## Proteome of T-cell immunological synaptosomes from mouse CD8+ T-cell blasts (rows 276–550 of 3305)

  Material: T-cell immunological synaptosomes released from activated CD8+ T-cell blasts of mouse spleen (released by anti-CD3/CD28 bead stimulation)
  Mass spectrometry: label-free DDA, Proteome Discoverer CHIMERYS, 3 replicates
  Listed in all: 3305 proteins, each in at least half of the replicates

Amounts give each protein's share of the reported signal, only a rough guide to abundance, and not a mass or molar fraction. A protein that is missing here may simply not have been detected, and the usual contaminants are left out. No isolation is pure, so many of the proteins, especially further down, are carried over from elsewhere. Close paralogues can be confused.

| Gene | Description | Share (%) |
| --- | --- | --- |
| Sptan1 | Spectrin alpha chain, non-erythrocytic 1 | 0.041 |
| Pfkp | ATP-dependent 6-phosphofructokinase, platelet type | 0.041 |
| Itga6 | Integrin alpha-6 | 0.041 |
| Kcnab2 | Voltage-gated potassium channel subunit beta-2 | 0.041 |
| Sec11a | Signal peptidase complex catalytic subunit SEC11A | 0.04 |
| Actc1 | Actin, alpha cardiac muscle 1 | 0.04 |
| Pdcd10 | Programmed cell death protein 10 | 0.04 |
| Zap70 | Tyrosine-protein kinase ZAP-70 | 0.04 |
| Slc7a1 | High affinity cationic amino acid transporter 1 | 0.04 |
| Cct7 | T-complex protein 1 subunit eta | 0.04 |
| Selplg | P-selectin glycoprotein ligand 1 | 0.04 |
| Rab7a | Ras-related protein Rab-7a | 0.04 |
| Rps8 | Small ribosomal subunit protein eS8 | 0.04 |
| Arhgdia | Rho GDP-dissociation inhibitor 1 | 0.039 |
| Arf6 | ADP-ribosylation factor 6 | 0.039 |
| Icam2 | Intercellular adhesion molecule 2 | 0.039 |
| Cep170 | Centrosomal protein of 170 kDa | 0.039 |
| Prpf19 | Pre-mRNA-processing factor 19 | 0.039 |
| Rps5 | Small ribosomal subunit protein uS7 | 0.039 |
| Sema4a | Semaphorin-4A | 0.038 |
| Calr | Calreticulin | 0.038 |
| Cct6a | T-complex protein 1 subunit zeta | 0.038 |
| Gltp | Glycolipid transfer protein | 0.038 |
| Sptbn1 | Spectrin beta chain, non-erythrocytic 1 | 0.038 |
| Ywhab | 14-3-3 protein beta/alpha | 0.038 |
| Copa | Coatomer subunit alpha | 0.038 |
| Lasp1 | LIM and SH3 domain protein 1 | 0.038 |
| Esyt2 | Extended synaptotagmin-2 | 0.038 |
| Esyt1 | Extended synaptotagmin-1 | 0.037 |
| Ddx3x | ATP-dependent RNA helicase DDX3X | 0.037 |
| Ptpn6 | Tyrosine-protein phosphatase non-receptor type 6 | 0.037 |
| Ppp1cc | Serine/threonine-protein phosphatase PP1-gamma catalytic subunit | 0.037 |
| Kpnb1 | Importin subunit beta-1 | 0.037 |
| Park7 | Parkinson disease protein 7 homolog | 0.037 |
| Cd226 | CD226 antigen | 0.037 |
| Pdia4 | Protein disulfide-isomerase A4 | 0.037 |
| Ostf1 | Osteoclast-stimulating factor 1 | 0.037 |
| Rps6ka3 | Ribosomal protein S6 kinase alpha-3 | 0.037 |
| Myl6 | Myosin light polypeptide 6 | 0.037 |
| Cyrib | CYFIP-related Rac1 interactor B | 0.036 |
| Tcp1 | T-complex protein 1 subunit alpha | 0.036 |
| Rpl11 | Large ribosomal subunit protein uL5 | 0.036 |
| Ehd4 | EH domain-containing protein 4 | 0.036 |
| Arf5 | ADP-ribosylation factor 5 | 0.036 |
| Igf2bp3 | Insulin-like growth factor 2 mRNA-binding protein 3 | 0.036 |
| M6pr | Cation-dependent mannose-6-phosphate receptor | 0.036 |
| Inpp5d | Phosphatidylinositol 3,4,5-trisphosphate 5-phosphatase 1 | 0.036 |
| Hprt1 | Hypoxanthine-guanine phosphoribosyltransferase | 0.035 |
| Lsp1 | Lymphocyte-specific protein 1 | 0.035 |
| Atp5f1a | ATP synthase F(1) complex subunit alpha, mitochondrial | 0.035 |
| Gusb | Beta-glucuronidase | 0.035 |
| Gart | Trifunctional purine biosynthetic protein adenosine-3 | 0.035 |
| Naa10 | N-alpha-acetyltransferase 10 | 0.034 |
| Rpl13 | Large ribosomal subunit protein eL13 | 0.034 |
| Hspd1 | 60 kDa heat shock protein, mitochondrial | 0.034 |
| H1-2 | Histone H1.2 | 0.034 |
| Adgre5 | Adhesion G protein-coupled receptor E5 | 0.034 |
| Sec24a | Protein transport protein Sec24A | 0.034 |
| Ogn | Mimecan | 0.034 |
| Tmem30a | Cell cycle control protein 50A | 0.033 |
| Mthfd1 | C-1-tetrahydrofolate synthase, cytoplasmic | 0.033 |
| Pold2 | DNA polymerase delta subunit 2 | 0.033 |
| Shmt2 | Serine hydroxymethyltransferase, mitochondrial | 0.033 |
| Rpl26 | Large ribosomal subunit protein uL24 | 0.033 |
| Kit | Mast/stem cell growth factor receptor Kit | 0.033 |
| Polr2e | DNA-directed RNA polymerases I, II, and III subunit RPABC1 | 0.033 |
| Rpl30 | Large ribosomal subunit protein eL30 | 0.033 |
| Ifng | Interferon gamma | 0.033 |
| Tbca | Tubulin-specific chaperone A | 0.033 |
| Iigp1 | Interferon-inducible GTPase 1 | 0.032 |
| Stip1 | Stress-induced-phosphoprotein 1 | 0.032 |
| Atic | Bifunctional purine biosynthesis protein ATIC | 0.032 |
| Txn | Thioredoxin | 0.032 |
| Ptpra | Receptor-type tyrosine-protein phosphatase alpha | 0.032 |
| Coro1b | Coronin-1B | 0.031 |
| Rpl14 | Large ribosomal subunit protein eL14 | 0.031 |
| Hnrnpl | Heterogeneous nuclear ribonucleoprotein L | 0.031 |
| Hnrnpa2b1 | Heterogeneous nuclear ribonucleoproteins A2/B1 | 0.031 |
| Cib1 | Calcium and integrin-binding protein 1 | 0.031 |
| Hnrnpm | Heterogeneous nuclear ribonucleoprotein M | 0.031 |
| Coro7 | Coronin-7 | 0.031 |
| Akr1b1 | Aldo-keto reductase family 1 member B1 | 0.031 |
| Itgav | Integrin alpha-V | 0.031 |
| Hsd17b4 | Peroxisomal multifunctional enzyme type 2 | 0.031 |
| Myo1c | Unconventional myosin-Ic | 0.031 |
| Arhgef1 | Rho guanine nucleotide exchange factor 1 | 0.03 |
| Gcn1 | Stalled ribosome sensor GCN1 | 0.03 |
| Septin11 | Septin-11 | 0.03 |
| Igsf8 | Immunoglobulin superfamily member 8 | 0.029 |
| Gnb1 | Guanine nucleotide-binding protein G(I)/G(S)/G(T) subunit beta-1 | 0.029 |
| Ncstn | Nicastrin | 0.029 |
| Gars1 | Glycine--tRNA ligase | 0.029 |
| Apbb1ip | Amyloid beta A4 precursor protein-binding family B member 1-interacting protein | 0.029 |
| Ppp1r18 | Phostensin | 0.029 |
| Anxa5 | Annexin A5 | 0.029 |
| Tbc1d10a | TBC1 domain family member 10A | 0.029 |
| Dnaja2 | DnaJ homolog subfamily A member 2 | 0.029 |
| Pgd | 6-phosphogluconate dehydrogenase, decarboxylating | 0.029 |
| Nat10 | RNA cytidine acetyltransferase | 0.029 |
| Pacsin2 | Protein kinase C and casein kinase substrate in neurons protein 2 | 0.028 |
| Rps16 | Small ribosomal subunit protein uS9 | 0.028 |
| Rpl21 | Large ribosomal subunit protein eL21 | 0.028 |
| Mta1 | Metastasis-associated protein MTA1 | 0.028 |
| Ist1 | IST1 homolog | 0.028 |
| Rpn1 | Dolichyl-diphosphooligosaccharide--protein glycosyltransferase subunit 1 | 0.028 |
| Mcm3 | DNA replication licensing factor MCM3 | 0.028 |
| Clcn3 | H(+)/Cl(-) exchange transporter 3 | 0.028 |
| Golm1 | Golgi membrane protein 1 | 0.028 |
| Grb2 | Growth factor receptor-bound protein 2 | 0.028 |
| Themis | Protein THEMIS | 0.027 |
| Eif3a | Eukaryotic translation initiation factor 3 subunit A | 0.027 |
| Csk | Tyrosine-protein kinase CSK | 0.027 |
| Slc38a2 | Sodium-coupled neutral amino acid symporter 2 | 0.027 |
| Msh6 | DNA mismatch repair protein Msh6 | 0.027 |
| Srgap2 | SLIT-ROBO Rho GTPase-activating protein 2 | 0.027 |
| Ppp2r5e | Serine/threonine-protein phosphatase 2A 56 kDa regulatory subunit epsilon isoform | 0.027 |
| Ano6 | Anoctamin-6 | 0.027 |
| Diaph1 | Protein diaphanous homolog 1 | 0.027 |
| Cpne3 | Copine-3 | 0.027 |
| Hnrnpk | Heterogeneous nuclear ribonucleoprotein K | 0.026 |
| Ttc7a | Tetratricopeptide repeat protein 7A | 0.026 |
| Rftn1 | Raftlin | 0.026 |
| Nup37 | Nucleoporin Nup37 | 0.026 |
| Fkbp4 | Peptidyl-prolyl cis-trans isomerase FKBP4 | 0.026 |
| Wnk1 | Serine/threonine-protein kinase WNK1 | 0.026 |
| Pitpnm1 | Membrane-associated phosphatidylinositol transfer protein 1 | 0.026 |
| Stk26 | Serine/threonine-protein kinase 26 | 0.026 |
| Plcl2 | Inactive phospholipase C-like protein 2 | 0.026 |
| Rpsa | Small ribosomal subunit protein uS2 | 0.026 |
| Grk6 | G protein-coupled receptor kinase 6 | 0.026 |
| Ptbp1 | Polypyrimidine tract-binding protein 1 | 0.026 |
| Ap2a1 | AP-2 complex subunit alpha-1 | 0.025 |
| Sfpq | Splicing factor, proline- and glutamine-rich | 0.025 |
| Nme1 | Nucleoside diphosphate kinase A | 0.025 |
| Trac | T-cell receptor alpha chain constant | 0.025 |
| Efhd2 | EF-hand domain-containing protein D2 | 0.025 |
| Racgap1 | Rac GTPase-activating protein 1 | 0.025 |
| Utp4 | U3 small nucleolar RNA-associated protein 4 homolog | 0.025 |
| Jaml | Junctional adhesion molecule-like | 0.025 |
| Glud1 | Glutamate dehydrogenase 1, mitochondrial | 0.025 |
| Bub1b | Mitotic checkpoint serine/threonine-protein kinase BUB1 beta | 0.025 |
| Bcs1l | Mitochondrial chaperone BCS1 | 0.025 |
| Impdh2 | Inosine-5'-monophosphate dehydrogenase 2 | 0.024 |
| Ass1 | Argininosuccinate synthase | 0.024 |
| Rtn3 | Reticulon-3 | 0.024 |
| Tsg101 | Tumor susceptibility gene 101 protein | 0.024 |
| Arpc5l | Actin-related protein 2/3 complex subunit 5-like protein | 0.024 |
| Exoc2 | Exocyst complex component 2 | 0.024 |
| Tmc6 | Transmembrane channel-like protein 6 | 0.024 |
| Wasf2 | Actin-binding protein WASF2 | 0.024 |
| Ahcy | Adenosylhomocysteinase | 0.024 |
| Smarca4 | SWI/SNF-related matrix-associated actin-dependent regulator of chromatin subfamily A member 4 | 0.023 |
| Fnbp1 | Formin-binding protein 1 | 0.023 |
| Ap2m1 | AP-2 complex subunit mu | 0.023 |
| Lypla2 | Acyl-protein thioesterase 2 | 0.023 |
| P4hb | Protein disulfide-isomerase | 0.023 |
| Ly75 | Lymphocyte antigen 75 | 0.023 |
| Ccr5 | C-C chemokine receptor type 5 | 0.023 |
| Stxbp3 | Syntaxin-binding protein 3 | 0.023 |
| Vps37b | Vacuolar protein sorting-associated protein 37B | 0.023 |
| Hras | GTPase HRas | 0.023 |
| Rpl27 | Large ribosomal subunit protein eL27 | 0.023 |
| Dync1h1 | Cytoplasmic dynein 1 heavy chain 1 | 0.023 |
| Septin9 | Septin-9 | 0.023 |
| Slc2a3 | Solute carrier family 2, facilitated glucose transporter member 3 | 0.023 |
| Vapb | Vesicle-associated membrane protein-associated protein B | 0.023 |
| Rps13 | Small ribosomal subunit protein uS15 | 0.023 |
| Calm2 | Calmodulin-2 | 0.022 |
| Cdc40 | Pre-mRNA-processing factor 17 | 0.022 |
| Rpl12 | Large ribosomal subunit protein uL11 | 0.022 |
| Slc30a7 | Zinc transporter 7 | 0.022 |
| Tmc8 | Transmembrane channel-like protein 8 | 0.022 |
| Atp2b4 | Plasma membrane calcium-transporting ATPase 4 | 0.022 |
| Actbl2 | Beta-actin-like protein 2 | 0.022 |
| Kras | GTPase KRas | 0.022 |
| Trpv2 | Transient receptor potential cation channel subfamily V member 2 | 0.022 |
| Hspa4 | Heat shock 70 kDa protein 4 | 0.022 |
| Notch1 | Neurogenic locus notch homolog protein 1 | 0.022 |
| Sh3bgrl3 | SH3 domain-binding glutamic acid-rich-like protein 3 | 0.022 |
| Rab1a | Ras-related protein Rab-1A | 0.022 |
| Pals2 | Protein PALS2 | 0.022 |
| Ap1b1 | AP-1 complex subunit beta-1 | 0.022 |
| Dstn | Destrin | 0.022 |
| Pstpip1 | Proline-serine-threonine phosphatase-interacting protein 1 | 0.022 |
| Mapre1 | Microtubule-associated protein RP/EB family member 1 | 0.022 |
| Rpl35a | Large ribosomal subunit protein eL33 | 0.022 |
| Chmp2a | Charged multivesicular body protein 2a | 0.022 |
| Ndst1 | Bifunctional heparan sulfate N-deacetylase/N-sulfotransferase 1 | 0.022 |
| Rpl17 | Large ribosomal subunit protein uL22 | 0.022 |
| Prkcq | Protein kinase C theta type | 0.022 |
| Vav1 | Proto-oncogene vav | 0.022 |
| Psat1 | Phosphoserine aminotransferase | 0.022 |
| Ddx5 | Probable ATP-dependent RNA helicase DDX5 | 0.022 |
| Gprin3 | G protein-regulated inducer of neurite outgrowth 3 | 0.021 |
| Arhgap45 | Rho GTPase-activating protein 45 | 0.021 |
| Myo1f | Unconventional myosin-If | 0.021 |
| Arhgap30 | Rho GTPase-activating protein 30 | 0.021 |
| Il16 | Pro-interleukin-16 | 0.021 |
| Itk | Tyrosine-protein kinase ITK/TSK | 0.021 |
| Gvin1 | Interferon-induced very large GTPase 1 | 0.021 |
| Mcm6 | DNA replication licensing factor MCM6 | 0.021 |
| Cand1 | Cullin-associated NEDD8-dissociated protein 1 | 0.021 |
| Taok3 | Serine/threonine-protein kinase TAO3 | 0.021 |
| Pcbp2 | Poly(rC)-binding protein 2 | 0.021 |
| Itga4 | Integrin alpha-4 | 0.021 |
| Gsk3b | Glycogen synthase kinase-3 beta | 0.021 |
| Cd37 | Leukocyte antigen CD37 | 0.021 |
| Rpl5 | Large ribosomal subunit protein uL18 | 0.021 |
| Ppp1r9b | Neurabin-2 | 0.021 |
| Cd84 | SLAM family member 5 | 0.021 |
| Cep55 | Centrosomal protein of 55 kDa | 0.02 |
| Nono | Non-POU domain-containing octamer-binding protein | 0.02 |
| Uchl1 | Ubiquitin carboxyl-terminal hydrolase isozyme L1 | 0.02 |
| Sri | Sorcin | 0.02 |
| Rpl23 | Large ribosomal subunit protein uL14 | 0.02 |
| Ipo5 | Importin-5 | 0.02 |
| Was | Actin nucleation-promoting factor WAS | 0.02 |
| Golga7 | Golgin subfamily A member 7 | 0.02 |
| Rap2a | Ras-related protein Rap-2a | 0.02 |
| Rpl10a | Large ribosomal subunit protein uL1 | 0.02 |
| Dars1 | Aspartate--tRNA ligase, cytoplasmic | 0.02 |
| Mdh2 | Malate dehydrogenase, mitochondrial | 0.02 |
| Eif2s3x | Eukaryotic translation initiation factor 2 subunit 3, X-linked | 0.02 |
| Vps28 | Vacuolar protein sorting-associated protein 28 homolog | 0.02 |
| Scarb1 | Scavenger receptor class B member 1 | 0.02 |
| QNG1 | Queuosine 5'-phosphate N-glycosylase/hydrolase | 0.02 |
| Eprs1 | Bifunctional glutamate/proline--tRNA ligase | 0.02 |
| Gm12250 | Interferon-gamma-inducible GTPase 10 | 0.02 |
| Gmfb | Glia maturation factor beta | 0.02 |
| Mark2 | Serine/threonine-protein kinase MARK2 | 0.019 |
| Mcm2 | DNA replication licensing factor MCM2 | 0.019 |
| Rps20 | Small ribosomal subunit protein uS10 | 0.019 |
| Rrm1 | Ribonucleoside-diphosphate reductase large subunit | 0.019 |
| Top2b | DNA topoisomerase 2-beta | 0.019 |
| Rasa2 | Ras GTPase-activating protein 2 | 0.019 |
| Ranbp1 | Ran-specific GTPase-activating protein | 0.019 |
| Snd1 | Staphylococcal nuclease domain-containing protein 1 | 0.019 |
| Pcbp1 | Poly(rC)-binding protein 1 | 0.019 |
| Arrdc1 | Arrestin domain-containing protein 1 | 0.019 |
| Atp6v1a | V-type proton ATPase catalytic subunit A | 0.019 |
| Flot2 | Flotillin-2 | 0.019 |
| Rps26 | Small ribosomal subunit protein eS26 | 0.019 |
| Gbf1 | Golgi-specific brefeldin A-resistance guanine nucleotide exchange factor 1 | 0.018 |
| Snap23 | Synaptosomal-associated protein 23 | 0.018 |
| Maz | Myc-associated zinc finger protein | 0.018 |
| Dpysl2 | Dihydropyrimidinase-related protein 2 | 0.018 |
| Gimap3 | GTPase IMAP family member 3 | 0.018 |
| Rgs19 | Regulator of G-protein signaling 19 | 0.018 |
| Ogfr | Opioid growth factor receptor | 0.018 |
| Anapc1 | Anaphase-promoting complex subunit 1 | 0.018 |
| Abi1 | Abl interactor 1 | 0.018 |
| Ilk | Scaffold protein ILK | 0.018 |
| Sacm1l | Phosphatidylinositol-3-phosphatase SAC1 | 0.018 |
| Kdm5a | Lysine-specific demethylase 5A | 0.018 |
| Sugt1 | Protein SGT1 homolog | 0.018 |
| Top2a | DNA topoisomerase 2-alpha | 0.018 |
| Eif3l | Eukaryotic translation initiation factor 3 subunit L | 0.018 |
| Nptn | Neuroplastin | 0.018 |
| Epb41 | Protein 4.1 | 0.018 |
| Itgae | Integrin alpha-E | 0.018 |
| Plaa | Phospholipase A-2-activating protein | 0.018 |
| Pabpc1 | Polyadenylate-binding protein 1 | 0.017 |
| Tpp2 | Tripeptidyl-peptidase 2 | 0.017 |
| Aqp9 | Aquaporin-9 | 0.017 |
| Rack1 | Small ribosomal subunit protein RACK1 | 0.017 |
| Abcc1 | Multidrug resistance-associated protein 1 | 0.017 |
| Cd69 | Early activation antigen CD69 | 0.017 |
| Cd6 | T-cell differentiation antigen CD6 | 0.017 |
| Csrp1 | Cysteine and glycine-rich protein 1 | 0.017 |
| Rps14 | Small ribosomal subunit protein uS11 | 0.017 |
| Rps23 | Small ribosomal subunit protein uS12 | 0.017 |
| Rala | Ras-related protein Ral-A | 0.017 |
| Capza1 | F-actin-capping protein subunit alpha-1 | 0.017 |
| Def6 | Differentially expressed in FDCP 6 | 0.017 |
| Etfa | Electron transfer flavoprotein subunit alpha, mitochondrial | 0.017 |